Metabolites in cecal contents of mice monocolonized with Eggerthella lenta DSM 15644 (HILIC negative mode) (1 to 171 of 343)

Germ-free male C57BL/6J mice were colonized for two weeks with a single gut bacterium, Eggerthella lenta strain DSM 15644, and their cecal contents were extracted for untargeted metabolomics. E. lenta does not ferment sugars. It gains energy from arginine, which it converts through citrulline to ornithine.

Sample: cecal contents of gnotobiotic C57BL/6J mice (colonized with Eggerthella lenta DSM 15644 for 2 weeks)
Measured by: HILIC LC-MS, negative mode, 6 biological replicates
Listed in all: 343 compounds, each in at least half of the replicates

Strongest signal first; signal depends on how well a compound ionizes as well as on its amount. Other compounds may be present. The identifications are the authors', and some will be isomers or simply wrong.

1. Glutamic acid
2. Galactitol
3. Threonine
4. Daidzein 4'-sulfate
5. Glutamine
6. Allantoin
7. Uridine
8. Sulfoacetic acid
9. Xanthine
10. Isocitric acid lactone
11. Asparagine
12. Serine
13. N-Acetylalanine
14. Arabitol
15. Asp-Glu
16. Glucuronic acid
17. Raffinose
18. Aspartic acid
19. Thymidine
20. N-Acetylmethionine
21. Stachyose
22. Galactinol
23. S-Sulfocysteine
24. Citrulline
25. Histidine
26. Urocanic acid
27. Inosine
28. Asp-Lys
29. LPC 16:0
30. Aspartyl-Leucine
31. Asp-Phe
32. Asp-Ala
33. Asp-Asp
34. Azelaic acid
35. 4-Hydroxybenzaldehyde
36. Arginine
37. 2-Oxindole-3-acetic acid
38. Hypoxanthine
39. trans-4-Hydroxyproline
40. Baicalin
41. Phenylalanine
42. Asp-Gln
43. Creatinine
44. Cystine
45. Cholesterol sulfate
46. Deoxyuridine
47. Val-Glu
48. Asp-Ser
49. Pseudouridine
50. Asp-Tyr
51. Asp-Arg
52. N-Acetylhistidine
53. Asp-Asn
54. Melezitose
55. Daidzein
56. Aspartyl-threonine
57. Glucaric acid
58. Guanosine
59. Quinic acid
60. LPC 18:2
61. Phosphoric acid
62. Glu-Lys
63. Isomaltose
64. Taurine
65. 4-Pyridoxic acid
66. 5-Hydroxy-3,4-dihydro-2(1H)-quinolinone
67. LPC 18:0
68. LPC 18:1
69. N-Acetylvaline
70. Pro-Hyp
71. Suberic acid
72. 1-Methylguanosine
73. N-Acetylserine
74. Gly-Glu
75. N-Acetylglutamic acid
76. Mannose
77. Uracil
78. N2,N2-Dimethylguanosine
79. Leucine
80. Methionine sulfoxide
81. N-Acetylaspartylglutamic acid
82. Pro-Thr
83. LPE 18:0
84. Val-Asp
85. N6-Acetyllysine
86. Asp-His
87. 2-Hydroxyquinoline
88. Asp-Trp
89. Succinic acid
90. N-Carboxyethyl-gamma-aminobutyric acid
91. 2'-O-Methyluridine
92. Caffeic acid
93. Pantothenic acid
94. Gly-Asp
95. Cytidine
96. Lysine
97. 2'-O-Methylinosine
98. 2-Hydroxycinnamic acid
99. Asp-Gly-Asp
100. Gly-Ser
101. Prolylglycine
102. Tryptophan
103. Palatinose
104. Isoleucine
105. Pro-Ala
106. Malic acid
107. Gentianose
108. Pro-Ser
109. Threonic acid
110. Citric acid
111. Gly-Thr
112. Gly-Gly
113. N-Acetylaspartic acid
114. LPE 18:2
115. Orotic acid
116. Methionine
117. 3-Methoxy-4-hydroxyphenylglycol sulfate
118. 2'-Deoxycytidine
119. LPE 16:0
120. Homovanillic acid sulfate
121. Fucitol
122. Alanine
123. Melibiose
124. Glycyl-Valine
125. Gly-Ile
126. Sucrose
127. 3-Hydroxybutyric acid
128. Ribitol
129. 4,6-Dihydroxypyrimidine
130. N-Acetylleucine
131. Val-Leu
132. Ferulic acid
133. Trehalose
134. Thr-Thr
135. Xanthosine
136. 13-HODE
137. Phthalic acid
138. gamma-Glutamylglutamic acid
139. Lactitol
140. 2-Hydroxyglutaric acid
141. gamma-Glutamylleucine
142. Leucine or Isoleucine
143. Sebacic acid
144. Thr-Phe
145. Ala-Thr
146. Citraconic acid
147. gamma-Glutamylglutamine
148. 2-Hydroxypalmitic acid
149. Valyl-Threonine
150. Manninotriose
151. Thr-Val
152. Ala-Asp
153. Trp-Thr
154. Glu-Ser
155. Cysteinesulfinic acid
156. N-Formylmethionine
157. Daidzin
158. Alanyl-Glutamic acid
159. LPG 16:0
160. Gly-Pro-Ala
161. Pro-Asp
162. Leu-Glu
163. N-Acetylneuraminic acid
164. 1-Kestose
165. Leu-Val
166. Verbascose
167. Thr-Glu
168. Ribothymidine
169. Ser-Asp
170. Pro-Ile
171. N-Acetyltryptophan

Glutamate and galactitol lead the list, followed by amino acids such as threonine, glutamine and asparagine. Citrulline, an intermediate of the bacterium's arginine catabolism, ranks among the more intense signals. Chow-derived compounds are also prominent, including daidzein 4'-sulfate, raffinose and stachyose.